## Bacteroides thetaiotaomicron BT_4694, Cation efflux system protein

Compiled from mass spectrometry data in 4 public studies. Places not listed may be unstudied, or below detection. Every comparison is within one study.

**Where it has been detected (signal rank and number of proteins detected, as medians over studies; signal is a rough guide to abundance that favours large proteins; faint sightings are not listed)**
  cultured cells [#900 of 1900 (3 studies, 420 to 1300)]

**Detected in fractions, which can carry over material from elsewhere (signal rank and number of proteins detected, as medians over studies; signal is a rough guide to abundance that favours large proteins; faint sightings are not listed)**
  cultured cells, membranes [#280 of 3200 (1 study)]

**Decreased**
  rokA (glucokinase) deletion vs wild type — whole cells of Bacteroides thetaiotaomicron VPI-5482 — 3.2x (n=5)
  rokA deletion in ppGpp0 background vs ppGpp0 alone — whole cells of Bacteroides thetaiotaomicron VPI-5482 — 6x (n=6)